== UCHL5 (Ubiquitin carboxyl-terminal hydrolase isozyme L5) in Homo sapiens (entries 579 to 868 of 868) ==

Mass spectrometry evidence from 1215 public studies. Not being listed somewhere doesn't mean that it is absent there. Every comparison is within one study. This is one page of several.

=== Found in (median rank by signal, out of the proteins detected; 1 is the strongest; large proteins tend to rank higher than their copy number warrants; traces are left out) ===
  induced hepatocytes — rank 2400 of 5900 (1 study)
  Huh-7 Lunet cells — rank 1600 of 2700 (1 study)
  H4 cells — rank 2200 of 5100 (1 study)
  substantia nigra — rank 2200 of 5000 (2 studies, 2100 to 2300)
  BT12 cells — rank 1500 of 2400 (1 study)
  right ventricle myocardium — rank 1600 of 2600 (1 study)
  exocrine pancreas parenchyma — rank 1600 of 2500 (1 study)
  choroid plexus organoids — rank 2500 of 6300 (1 study)
  pancreatic tumor epithelium — rank 1800 of 3200 (1 study)
  vertebra — rank 2400 of 5700 (1 study)
  cardiac organoids — rank 2300 of 5200 (2 studies, 1400 to 3200)
  testis — rank 2400 of 5700 (1 study)
  SCC-25 cells — rank 1800 of 3300 (1 study)
  HFFF2 cells (Homo sapiens with Human betaherpesvirus 5) — rank 2600 of 6800 (1 study)
  olfactory bulb — rank 1700 of 2700 (1 study)
  liver sinusoidal endothelial cells — rank 2600 of 6800 (1 study)
  Flp-In T-REx 293 cells — rank 2900 of 8300 (1 study)
  HFFF-TERT fibroblasts (Homo sapiens with Human betaherpesvirus 5) — rank 2700 of 7000 (2 studies, 2600 to 2800)
  RERF-LC-KJ cells — rank 1800 of 3300 (1 study)
  pancreatic islets — rank 2200 of 4700 (3 studies, 1700 to 2300)
  colon — rank 2100 of 4400 (6 studies, 1300 to 2700)
  kidney organoids — rank 2000 of 3800 (2 studies, 1900 to 2100)
  sensorimotor cortex — rank 1800 of 3200 (1 study)
  colon mucosa — rank 2100 of 4200 (3 studies, 2100 to 2200)
  LGG275 astrocytoma cells — rank 2400 of 5300 (1 study)
  tear fluid — rank 1800 of 3100 (3 studies, 1100 to 2000)
  stratum corneum — rank 1900 of 3500 (1 study)
  kidney — rank 2000 of 3900 (5 studies, 1700 to 2600)
  motor cortex — rank 1800 of 3000 (1 study)
  urothelial tumoroids — rank 2000 of 3800 (1 study)
  valve interstitial cells — rank 2900 of 7600 (1 study)
  Burkitt lymphoma tumor — rank 2300 of 4900 (1 study)
  hepatocyte-like cells — rank 1900 of 3300 (1 study)
  middle temporal gyrus — rank 1900 of 3200 (1 study)
  QH cells — rank 2000 of 3500 (1 study)
  CuFi-5 cells — rank 2000 of 3700 (1 study)
  cerebellum — rank 2000 of 3700 (3 studies, 1200 to 2000)
  Huh7 cells (Homo sapiens with MERS coronavirus) — rank 2700 of 6900 (1 study)
  left ventricle myocardium — rank 1700 of 2700 (1 study)
  glioblastoma tumor — rank 1900 of 3100 (1 study)
  low-grade serous ovarian carcinoma cell lines — rank 2500 of 5500 (1 study)
  paraganglioma — rank 2000 of 3500 (1 study)
  bladder cancer cell lines — rank 2300 of 4900 (1 study)
  SGBS preadipocytes — rank 1700 of 2600 (1 study)
  epidermis — rank 1700 of 2600 (1 study)
  synovial fibroblasts — rank 2600 of 6000 (1 study)
  neutrophils — rank 1900 of 3200 (3 studies, 1600 to 2000)
  Panc 10.05 cells — rank 2500 of 5500 (1 study)
  RH36 cells — rank 2200 of 4300 (1 study)
  KGN cells — rank 2200 of 4100 (3 studies, 1900 to 2500)
  pleura — rank 2600 of 5500 (1 study)
  mature monocyte-derived dendritic cells (Homo sapiens with human herpesvirus 2) — rank 2100 of 3800 (1 study)
  NCI-H838 cells — rank 1900 of 3100 (1 study)
  diffuse intrinsic pontine glioma cells — rank 1800 of 2600 (1 study)
  right atrial appendage — rank 2200 of 3900 (1 study)
  vertebra bone marrow — rank 2600 of 5400 (1 study)
  bile duct — rank 2400 of 4600 (1 study)
  iPSC-derived astrocytes — rank 2900 of 6800 (4 studies, 2800 to 3200)
  ileum — rank 2100 of 3500 (1 study)
  hepatocytes — rank 2200 of 4100 (7 studies, 1800 to 3200)
  platelets — rank 2100 of 3500 (4 studies, 1500 to 2400)
  entorhinal cortex — rank 2400 of 4800 (1 study)
  CHME3 cells — rank 2200 of 3800 (1 study)
  hippocampal graft (Homo sapiens with Mus musculus) — rank 3100 of 7600 (1 study)
  PEO1 cells — rank 2800 of 6300 (1 study)
  renal proximal tubular epithelial cells — rank 3100 of 7500 (1 study)
  pluripotent stem cell-derived neurons — rank 2300 of 4100 (1 study)
  kidney cortex — rank 2400 of 4600 (2 studies, 2100 to 2800)
  C3A cells — rank 2100 of 3400 (1 study)
  bone marrow mesenchymal progenitor cells — rank 2100 of 3500 (1 study)
  KM12L4a cells — rank 2700 of 5600 (1 study)
  adipose-derived stem cells — rank 2000 of 3100 (1 study)
  OE33 cells — rank 2400 of 4600 (2 studies, 2400 to 2500)
  brainstem — rank 2300 of 4000 (1 study)
  iPSC-derived astrocytes (Homo sapiens with JC polyomavirus) — rank 3100 of 7600 (1 study)
  renal proximal tubular epithelial cells (Homo sapiens with BK polyomavirus) — rank 3200 of 7500 (1 study)
  meibomian gland carcinoma cells — rank 2200 of 3800 (1 study)
  pelvis — rank 2700 of 5400 (1 study)
  aortic smooth muscle cells — rank 2700 of 5300 (1 study)
  honeycomb cyst airway — rank 2200 of 3500 (1 study)
  CA1 region of hippocampus — rank 2700 of 5300 (1 study)
  naive pluripotent stem cells — rank 2400 of 4300 (1 study)
  Caco-2 cells — rank 2700 of 5200 (5 studies, 1600 to 3400)
  hepatocyte spheroids — rank 2100 of 3200 (3 studies, 1900 to 2100)
  monocyte-derived mature dendritic cells (Homo sapiens with Human alphaherpesvirus 2) — rank 2300 of 3900 (1 study)
  U2OS cells — rank 3100 of 6700 (12 studies, middle half 2900 to 3300)
  HFFF2 cells — rank 3100 of 6700 (1 study)
  parietal cortex — rank 2300 of 3700 (1 study)
  HLE-B3 cells — rank 2600 of 4600 (1 study)
  high-grade glioma — rank 2600 of 4600 (1 study)
  differentiated neurons — rank 2200 of 3200 (1 study)
  subcutaneous adipose tissue — rank 2700 of 4800 (2 studies, 2500 to 2800)
  head and neck squamous cell carcinoma tumor — rank 3700 of 9200 (1 study)
  RCC4 cells — rank 3100 of 6300 (1 study)
  Tig120 fibroblasts — rank 2300 of 3500 (1 study)
  proximal tubular epithelial cells — rank 3100 of 6400 (1 study)
  Purkinje cells — rank 2300 of 3400 (1 study)
  pancreatic neuroendocrine neoplasm — rank 3300 of 7000 (1 study)
  SW480 and SW620 cells — rank 2400 of 3700 (1 study)
  VL-17A cells — rank 3100 of 6100 (1 study)
  NLF cells — rank 2400 of 3600 (1 study)
  carotid atherosclerotic plaque — rank 2600 of 4400 (1 study)
  intracellular in epithelial cells (Pseudomonas aeruginosa with Homo sapiens) — rank 2600 of 4200 (1 study)
  myoblasts — rank 2400 of 3400 (1 study)
  thyroid gland — rank 2600 of 4100 (2 studies, 2500 to 2700)
  iPSC-derived endothelial cells — rank 3300 of 6700 (1 study)
  skull — rank 2900 of 5100 (1 study)
  D283 Med cells — rank 4000 of 9600 (1 study)
  occipital cortex — rank 2500 of 3800 (1 study)
  frontal cortex — rank 2600 of 3900 (4 studies, 1200 to 2800)
  iPSC-derived retinal pigment epithelium — rank 3600 of 7600 (1 study)
  ovarian carcinoma — rank 2800 of 4400 (1 study)
  mature monocyte-derived dendritic cells — rank 2600 of 3800 (1 study)
  cardiac fibroblasts — rank 2600 of 3900 (1 study)
  tumor — rank 3300 of 6200 (1 study)
  NBL-S cells — rank 2700 of 3900 (1 study)
  oral squamous cell carcinoma — rank 3000 of 4600 (1 study)
  metastatic pancreatic ductal adenocarcinoma tumor — rank 3700 of 7000 (1 study)
  pelvis bone marrow — rank 3300 of 5500 (1 study)
  ERα-CALUX cells — rank 3100 of 4700 (1 study)
  bronchoalveolar lavage fluid — rank 3000 of 4600 (1 study)
  nasal epithelium ALI culture (Homo sapiens with Severe acute respiratory syndrome coronavirus 2) — rank 2900 of 4300 (1 study)
  nasal epithelium ALI culture — rank 2900 of 4300 (1 study)
  iPSC-derived cardioids — rank 3100 of 4600 (1 study)
  brain organoids (Homo sapiens with Oropouche virus) — rank 3400 of 5200 (1 study)
  hepatic stellate cells — rank 4100 of 6400 (1 study)
  mammary xenograft tumor (Homo sapiens with Mus musculus) — rank 4800 of 8100 (1 study)
  thoracic aorta — rank 4400 of 6800 (1 study)
  2-cell embryo — rank 4200 of 6100 (1 study)

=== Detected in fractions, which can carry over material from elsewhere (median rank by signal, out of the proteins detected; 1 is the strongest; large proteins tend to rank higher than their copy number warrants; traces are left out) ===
  K562 cells, lysosomal insoluble fraction — rank 280 of 3600 (1 study)
  engineered vascular tissue, soluble extract — rank 540 of 8100 (1 study)
  engineered vascular tissue, ECM-enriched extract (guanidine) — rank 560 of 7800 (1 study)
  HEK293F cells, cytosol — rank 500 of 2900 (1 study)
  K562 cells, NP-40-soluble fraction — rank 730 of 5400 (1 study)
  HCT116 cells, cytoplasm — rank 550 of 3000 (2 studies, 320 to 790)
  KE-37 cells, centrosomes — rank 690 of 3000 (1 study)
  MIA PaCa-2 cells, membranes — rank 600 of 2300 (1 study)
  HCT116 cells, nucleus — rank 680 of 2900 (2 studies, 410 to 960)
  BLaER1 cells, chromatin — rank 890 of 4800 (1 study)
  HEK293 cells, cytosol — rank 790 of 3500 (1 study)
  HEK293 cells, soluble fraction — rank 900 of 4300 (1 study)
  HEK293F cells, cytoplasm — rank 1100 of 5700 (1 study)
  Huh7 cells, cytoplasm — rank 1100 of 5700 (1 study)
  K562 cells, lysosomes — rank 890 of 3700 (1 study)
  fibroblasts, cytosol — rank 1100 of 6100 (1 study)
  fibroblasts, cytosol (Homo sapiens with Murine respirovirus) — rank 1100 of 5900 (1 study)
  SHEP21N cells, membranes — rank 870 of 3200 (1 study)
  spinal cord, synaptoneurosomes — rank 1200 of 5500 (1 study)
  BEAS-2B cells, cytoplasm — rank 980 of 3800 (1 study)
  NGP cells, plasma membrane — rank 1200 of 5500 (1 study)
  HEK293T cells, microsomes — rank 1300 of 6400 (1 study)
  NB-EBC1 cells, plasma membrane — rank 1200 of 5000 (1 study)
  BEAS-2B cells, nucleus — rank 1000 of 3600 (1 study)
  neuroblastoma xenograft, plasma membrane — rank 1200 of 4400 (1 study)
  Jurkat cells, extracellular vesicles — rank 1200 of 4600 (1 study)
  HEK293 cells, chromatin — rank 1300 of 4500 (1 study)
  HEK293F cells, nucleus — rank 1500 of 5100 (1 study)
  IMR-90 cells, soluble fraction — rank 2000 of 7100 (1 study)

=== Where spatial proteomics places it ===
  proteasome — U2OS cells, Flp-In 293 cells, HEK293 cells, iPSC-CMs, CFBE41o- cells, A549 cells

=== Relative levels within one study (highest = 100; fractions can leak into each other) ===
  autonomic ganglia cancer cell lines 100, haematopoietic and lymphoid cancer cell lines 89, bone cancer cell lines 68, skin cancer cell lines 63, down to pleura cancer cell lines 36
  HT-29 cells 100, RKO cells 91, induced pluripotent stem cells 49
  HEL92.1.7 cells 100, KG-1 cells 94, SKM-1 cells 86, MM6 cells 82, down to ML-2 cells 26
  A375 cells 100, SH-4 cells 67, G-361 cells 66, RPMI-7951 cells 47, down to SK-MEL-3 cells 31
  induced pluripotent stem cells 100, iPSC-derived endothelial cells 65, HUVEC 39
  fractions of trophectoderm stem cells: whole 100, extracellular vesicles 36
  HEK293T cells 100, HCT116 cells 100, RPE1 cells 67, U2OS cells 28
  PLC/PRF/5 cells 100, HuH-6 cells 82, SNU-182 cells 77, Hep3B cells 72, down to Huh7 cells 43
  K562 cells 100, SK-MEL-147 cells 92, A431 cells 67, Jurkat cells 61, down to MCF7 cells 27
  SW1990 cells 100, HPAC cells 81, AsPC-1 cells 63, MIA PaCa-2 cells 53, down to Panc 10.05 cells 29
  PLC/PRF/5 cells 100, Huh-6 cells 82, SNU-182 cells 77, PH5CH-LTm cells 73, down to Huh7 cells 43
  NCI-H1437 cells culture medium 100, NCI-H1975 cells culture medium 73, NCI-H23 cells culture medium 49
  GIN31 cells 100, GIN8 cells 90, astrocytes 43, GIN28 cells 36
  ES-2 cells 100, A2780 cells 90, KURAMOCHI cells 83, OVSAHO cells 82, down to CaOV3 cells 41
  reticulocytes 100, bone marrow reticulocytes 76, red blood cells 35
  MCF10A cells 100, BT-549 cells 77, MDA-MB-231 cells 48
  fractions of HEK293T cells: microsomes 100, whole 63, REEP5-positive ER membrane vesicles 44
  fractions of HEK293T cells: microsomes 100, whole 68, SEC61b-positive ER membrane vesicles 50

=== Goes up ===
  human 22Rv1 prostate cancer cells vs human RWPE-1 benign prostate epithelial cells | 22Rv1 prostate cancer cells vs benign RWPE-1 cells, both in MEM | 1.7× (n=3)
  human A1847 ovarian cancer cells | thalidomide-degrader-resistant vs parental | 1.5× (n=4)
  primary B cells isolated from human peripheral blood and cultured | EBV infection (4 days) vs uninfected | 1.4× (n=3)
  primary B cells isolated from human peripheral blood and cultured | EBV infection (7 days) vs uninfected | 1.3× (n=3)
  primary B cells isolated from human peripheral blood and cultured | EBV infection (14 days) vs uninfected | 1.4× (n=3)
  human Calu-3 cells | SARS-CoV-2 infection (24 h) vs mock | 1.3× (n=3)
  cortical neurons differentiated from human induced pluripotent stem cells vs neural progenitor cells differentiated from human induced pluripotent stem cells | neurons vs neural progenitor cells | quantified only in Neurons (n=6)
  10-week cortical organoids differentiated from human induced pluripotent stem cells vs human induced pluripotent stem cells (UCLiOO017-A-1 line) | cortical organoids (IDMA medium) vs undifferentiated iPSCs | 2.2× (n=3)
  10-week cortical organoids differentiated from human induced pluripotent stem cells vs human induced pluripotent stem cells (UCLiOO017-A-1 line) | cortical organoids (BrainPhys medium) vs undifferentiated iPSCs | 2× (n=3)
  crude chromatin fraction of human HEK293 cells | heat shock vs control | 4.3× (n=3)
  crude chromatin fraction of human HEK293 cells | heat shock followed by recovery vs control | 3.8× (n=3)
  mitochondria isolated from human HEK293 cells | MG132 vs untreated, in wild type | 1.6× (n=3)
  human HEK293T cells | MG132 vs DMSO in cysteine-free medium | 1.8× (n=4)
  human HT-29 colorectal adenocarcinoma cells | 25 µM mitragynine (24 h) vs DMSO vehicle | 1.5× (n=5)
  human iPSC-derived NGN2-induced glial-free excitatory neurons (igNeurons) differentiated from iPSCs | day 40 neurons vs undifferentiated iPSCs | 1.9× (n=3)
  intestinal biopsies (ileum or colon) from newly diagnosed, treatment-naive patients and healthy controls | Crohn's disease vs healthy control | 1.8× (n=67)
  human K029A melanoma cells | chronic BRAF-inhibitor resistant vs parental, both DMSO-treated | 1.3× (n=3)
  culture medium of human kidney PDGFRβ+ mesenchymal cells | TGF-β1 (48 h) vs untreated | 1.5× (n=3)
  culture medium of human kidney PDGFRβ+ mesenchymal cells | TGF-β1 (72 h) vs untreated | 1.6× (n=3)
  RNA-crosslinked protein interphase (OOPS) from human KU812 cells | RUNX1 depletion vs control | 1.6× (n=3)
  human RPE1 cells arrested in G1 with palbociclib | enlarged cells vs contact-inhibited cells, both in palbociclib for 6 days | 1.3× (n=3)
  sonicate fluid from arthroplasty components removed at revision surgery from people | periprosthetic joint infection vs non-infectious arthroplasty failure | 1.8× (n=24)

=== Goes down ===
  human 22Rv1 prostate cancer cells expressing CRISPRi | PTGES3 CRISPRi knockdown vs control sgRNA | 1.6× (n=3)
  human ASC/TERT1 adipose-derived mesenchymal stem cells carrying an empty vector | osteogenic induction for 14 days vs growth medium (day 0), mock control cells | 2.1× (n=3)
  human ASC/TERT1 adipose-derived mesenchymal stem cells carrying a control shRNA vector | osteogenic induction for 14 days vs growth medium (day 0), control shRNA cells | 1.8× (n=3)
  human bone marrow-derived mesenchymal stromal cells expanded in culture | adipogenic differentiation (14 days) vs undifferentiated | 1.9× (n=5)
  brain tissue from human donors | c9+FTLD-TDP vs healthy control | 2.7× (n=10)
  human neocortex-derived neuroepithelial stem cell cultures | 30 days of differentiation vs undifferentiated stem cells | 1.8× (n=3)
  human neocortex-derived neuroepithelial stem cell cultures | 60 days of differentiation vs undifferentiated stem cells | 1.9× (n=3)
  human neocortex-derived neuroepithelial stem cell cultures | 90 days of differentiation vs undifferentiated stem cells | 1.9× (n=3)
  human neocortex-derived neuroepithelial stem cell cultures | 120 days of differentiation vs undifferentiated stem cells | 1.9× (n=2)
  microdissected parenchymal regions of pancreas from pancreatic ductal adenocarcinoma patients | neoplastic parenchyma vs histologically healthy acinar parenchyma | 1.7× (n=9)
  frontal cortex tissue homogenates from human donors | Alzheimer's disease (Braak 4-6) vs non-demented controls (Braak 0-3) | 2.3× (n=30)
  frontal cortex tissue homogenates from human donors | cerebral amyloid angiopathy vs non-demented controls (Braak 0-3) | 1.8× (n=5)
  human GSC456 glioblastoma stem cells | YRDC knockdown vs control knockdown, both in high threonine medium | 1.3× (n=4)
  human HCT116 colorectal cancer cells | CSC-enriched spheroids in serum-free 3D culture vs adherent parental cells in serum-containing medium | 2.3× (n=3)
  human HEK293T cells | chronic heat stress 39 °C for 4 days vs 37 °C, wild type | 1.7× (n=3)
  human hTERT RPE-1 retinal pigment epithelial cells | ionizing radiation-induced senescence vs proliferating cells | 1.5× (n=4)
  human Ff-I01 iPSCs differentiated into hepatocyte-like cells in 2D culture | day 7 of differentiation vs day 0 iPSCs | 1.3× (n=3)
  human Ff-I01 iPSCs differentiated into hepatocyte-like cells in 2D culture | day 13 of differentiation vs day 0 iPSCs | 1.4× (n=3)
  human Ff-I01 iPSCs differentiated into hepatocyte-like cells in 2D culture | day 17 of differentiation vs day 0 iPSCs | 1.8× (n=2)
  human Ff-I01 iPSCs differentiated into hepatocyte-like cells in 2D culture | day 21 of differentiation vs day 0 iPSCs | 1.4× (n=3)
  human JMSU1 bladder cancer cells | erdafitinib-resistant vs parental | 1.5× (n=3)
  human LNCaP prostate cancer cells grown as 3D organoids in matrix | apalutamide-resistant vs parental | 1.8× (n=4)
  human MDA-MB-231 breast cancer cells vs human MCF-10A breast epithelial cells | MDA-MB-231 triple-negative breast cancer cells vs non-tumorigenic MCF-10A cells | 2.1× (n=9)
  formalin-fixed paraffin-embedded pancreas tissue from people | pancreatic ductal adenocarcinoma vs normal | 1.5× (n=9)
  human erythrocytes isolated from peripheral blood vs human circulating reticulocytes isolated from peripheral blood | erythrocytes vs circulating reticulocytes | 2.9× (n=4)
  human ReNcell neural stem cells differentiated into neurons | day 8 vs day 0 of neuronal induction, 2D culture | 1.6× (n=2)
  human ReNcell neural stem cells differentiated into neurons | day 18 vs day 0 of neuronal induction, 2D culture | 1.6× (n=2)
  human ReNcell neural stem cells differentiated into neurons | day 3 vs day 0 of neuronal induction, 3D culture | 1.4× (n=2)
  human ReNcell neural stem cells differentiated into neurons | day 8 vs day 0 of neuronal induction, 3D culture | 1.6× (n=2)
  human ReNcell neural stem cells differentiated into neurons | day 18 vs day 0 of neuronal induction, 3D culture | 1.6× (n=2)
  PMA-differentiated human THP-1 macrophages vs human THP-1 cells | PMA-differentiated M0 macrophages vs undifferentiated THP-1 monocytes | 1.9× (n=3)
  human WI-38 fibroblast cells | aging vs control | 1.8×

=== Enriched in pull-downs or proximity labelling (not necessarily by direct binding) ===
  anti-HA pull-downs of lysate from human BT549 breast cancer cells | HA-Ub-PA probe pull-down vs no-probe control | 77× (n=2)
  anti-HA pull-downs of lysate from human BT549 breast cancer cells | HA-Ub-VME probe pull-down vs no-probe control | 170× (n=2)
  GFP pull-downs from human cultured epithelial cells | TXNDC15-GFP pull-down vs control IP | 11× (n=2)
  streptavidin pull-downs from human HCT116 cells | PSMB4-tagged pull-down vs untagged wild-type control, not crosslinked | quantified only in PSMB4 tag (n=3)
  streptavidin pull-downs from human HCT116 cells | RPN11-tag pull-down vs untagged wild-type control, both crosslinked | 100× (n=2)
  streptavidin pull-downs from human HCT116 cells | RPN11-biotin pull-down vs untagged wild-type control, not crosslinked | 130× (n=2)
  streptavidin pull-downs from human HCT116 cells | RPN1-biotin pull-down vs untagged wild-type control, not cross-linked | 10× (n=2)
  streptavidin pull-downs from in situ SDA-photo-crosslinked human HCT116 cells | biotin-tagged PSMB4 pull-down vs untagged wild-type control, both crosslinked | quantified only in PSMB4 tagged (n=3)
  affinity enrichments from human HEK293 cell extracts | pS65-NEDD8 bait vs empty beads | 3.7× (n=3)
  affinity enrichments from human HEK293 cell extracts | ubiquitin bait vs empty beads | 96× (n=3)
  affinity enrichments from human HEK293 cell extracts | pS65-ubiquitin bait vs empty beads | 11× (n=3)
  affinity enrichments from human HEK293 cell extracts | non-hydrolyzable pS65-ubiquitin bait vs empty beads | 22× (n=3)
  acyl-biotin exchange streptavidin pull-downs from human HEK293 cells | hydroxylamine-treated (S-palmitoylated protein enrichment) vs no hydroxylamine control | quantified only in hydroxylamine (n=4)
  anti-FLAG Virotrap particle pull-downs from human HEK293T cells | mature ISG15 bait vs eDHFR bait, both with interferon-α for 24 h | 4.9× (n=4)
  anti-FLAG Virotrap particle pull-downs from human HEK293T cells | non-conjugatable ISG15 bait vs eDHFR bait, both with interferon-α for 24 h | 4.8× (n=4)
  anti-FLAG Virotrap particle pull-downs from human HEK293T cells | ISG15 precursor bait vs eDHFR bait, both with interferon-α for 24 h | 3.9× (n=4)
  Strep-Tactin pull-downs from human HEK293T cell lysate | ubiquitin pull-down vs empty beads | 1800× (n=3)
  Strep-Tactin pull-downs from human HEK293T whole cell extract | Strep-tagged ubiquitin pull-down vs empty beads | 75× (n=3)
  anti-GFP pull-downs from human HEK293T cells transiently expressing GFP-fusion proteins | GFP-TRIB2 pull-down vs GFP alone | 6.1× (n=3)
  BioID streptavidin pull-downs from human HEK293T cells | TRMT112-BirA* pull-down vs eGFP-BirA* | 2.5× (n=5)
  Virotrap particle anti-FLAG pull-downs from human HEK293T cells | ZFAND1 full-length pull-down vs eDHFR control | quantified only in ZFAND1 full-length (n=3)
  Virotrap particle anti-FLAG pull-downs from human HEK293T cells | ZFAND1 N-terminal proteoform pull-down vs eDHFR control | quantified only in ZFAND1 proteoform (n=3)
  Af1521 macrodomain pull-downs from human HEK293T cells expressing YFP-PARP14 vs empty control-bead pull-downs from human HEK293T cells expressing YFP-PARP14 | Af1521 beads vs empty beads, with macrodomain 1 mutant PARP14 expressed | 2.6× (n=5, technical repeats)
  anti-HA pull-downs from human HEK293T AIFM1 knockout cells | AIFM1-HA pull-down vs mock | quantified only in AIFM1-HA (n=4)
  Strep-Tactin XT pull-downs from human HEK293T cell lysate | E6AP-Ub conjugate pull-down vs ubiquitin bait pull-down | 2.1× (n=3)
  native mononucleosome chromatin immunoprecipitates from human HEK293T cells | VPS72 antibody IP vs GFP antibody IP | quantified only in VPS72 IP (n=2)
  anti-HA pull-downs from human HepG2-NTCP cells transfected with empty vector or HA-tagged hepatitis B virus core protein | HBc-HA pull-down vs empty vector control pull-down | quantified only in HBc-HA (n=3)
  RIME pull-downs from human LNCaP prostate cancer cells | ARNTL pull-down vs IgG, cells in FBS | 3.9× (n=4)
  RIME pull-downs from human LNCaP prostate cancer cells | ARNTL pull-down vs IgG, cells treated with enzalutamide for 48 h | 6× (n=4)
  affinity enrichments from human SH-SY5Y cell extracts | ubiquitin bait vs empty beads | 20× (n=3)
  anti-HA pull-downs from human SH-SY5Y neuroblastoma cell lysates | HA-Ub-PA probe pull-down vs no-probe control | 120× (n=2)
  anti-HA pull-downs from human SH-SY5Y neuroblastoma cell lysates | HA-Ub-PA probe pull-down vs no-probe control | 190× (n=2)
  immunoprecipitates from human TEX cells | anti-CDK8 pull-down vs control IgG | quantified only in CDK8 DMSO (n=3)
  streptavidin pull-downs from human U2OS Flp-In T-REx cells expressing TurboID fusions, induced with tetracycline for 24 h | TurboID-Δ133p53β pull-down vs TurboID alone | 2.2× (n=3)

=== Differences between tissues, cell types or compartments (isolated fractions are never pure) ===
  Homo sapiens | primary adipocytes vs stromal vascular fraction | 1.6× higher (n=7)
  Homo sapiens CD4+ T cells | nucleus vs cytosol, resting cells | 1.6× lower (n=3)
  Homo sapiens CD4+ T cells | membrane/organelle fraction vs cytosol, resting cells | 1.9× lower (n=3)
  Homo sapiens cultured cells | nucleus vs cytoplasm in mock-infected cells | 2.2× lower (n=4)
  Homo sapiens | cultured fibroblasts vs cultured keratinocytes | 1.7× lower (n=5)
  Homo sapiens | embryonic stem cells vs foreskin fibroblasts | 1.9× higher (n=3)
  Homo sapiens foreskin fibroblasts | nuclear vs cytoplasmic fraction, mock-infected | 1.9× higher (n=3)
  human HEK293T cells expressing cleavable epitope-tagged REEP5 | microsomes vs cell lysate | 1.6× higher (n=3)
  human HEK293T cells expressing cleavable epitope-tagged SEC61b | microsomes vs cell lysate | 1.4× higher (n=3)
  Homo sapiens | HT-29 cells vs iPSCs | 2× higher (n=3)
  Homo sapiens | Huh-7 Lunet hepatoma cells vs HEK293 cells | 2× lower (n=4)
  Homo sapiens | HUVECs vs iPSCs | 2.6× lower (n=3)
  Homo sapiens | hiPS cells vs HEK293 cells, both carrying inducible KRAB-dCas9 | 4.2× lower (n=3)
  Homo sapiens | KURAMOCHI vs CAOV3 cells | 2× higher (n=6)
  Homo sapiens | hSYN1::dTomato+ neurons vs SOX2::EGFP+ progenitors at day 90 | 1.4× higher (n=3)
  Homo sapiens | PC3 vs 22RV1 cells, both vehicle controls in full medium | 2× lower (n=2)
  Homo sapiens | RKO cells vs iPSCs | 1.9× higher (n=3)
  Homo sapiens trophectoderm stem cells | extruded nanovesicles vs whole cell lysate | 2.7× lower (n=5)
  Homo sapiens trophectoderm stem cells | extracellular vesicles vs whole cell lysate | 2.6× lower (n=6)

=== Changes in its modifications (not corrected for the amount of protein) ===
  K210 acetylation (Q9Y5K5): human HAP1 cells | MS-275 (3 µM, 24 h) vs untreated | 1.6× higher (n=3)
  K210 ubiquitylation (GlyGly on lysine) (Q9Y5K5): left atrial appendage tissue of patients undergoing cardiac valve surgery | atrial fibrillation vs sinus rhythm | 1.6× higher (n=3)
  K210 ubiquitination (diGly remnant on lysine) (Q9Y5K5): human SH-SY5Y cells | CCNF knockout vs wild type | 1.7× higher (n=4)
  K234 ubiquitination (diGly remnant on lysine) (Q9Y5K5): human SH-SY5Y cells | CCNF knockout vs wild type | 1.5× higher (n=4)
  K317 ubiquitylation (GlyGly on lysine) (Q9Y5K5): left atrial appendage tissue of patients undergoing cardiac valve surgery | atrial fibrillation vs sinus rhythm | 1.9× higher (n=3)
  T2 phosphorylation (Q9Y5K5): human PANC-1 pancreatic carcinoma cells | vvDD-IL2 vaccinia virus infection vs mock | 2.6× higher (n=4)